## Oxygen-dependent coproporphyrinogen-III oxidase (hemF) in Bordetella pertussis [Q7VWE7]

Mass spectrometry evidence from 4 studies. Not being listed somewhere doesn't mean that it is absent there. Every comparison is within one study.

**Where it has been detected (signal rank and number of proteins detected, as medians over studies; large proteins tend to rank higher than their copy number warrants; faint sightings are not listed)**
• cultured cells — #710 of 1500 (3 studies, 490 to 820)

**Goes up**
• Bordetella pertussis Tohama I cultured in Steiner-Scholte medium; hfq deletion vs wild type, both in iron-replete medium: quantified only in hfq mutant iron-replete (n=4)
• Bordetella pertussis Tohama I cultured in Steiner-Scholte medium; iron-depleted vs iron-replete medium, wild type: quantified only in WT iron-depleted (n=4)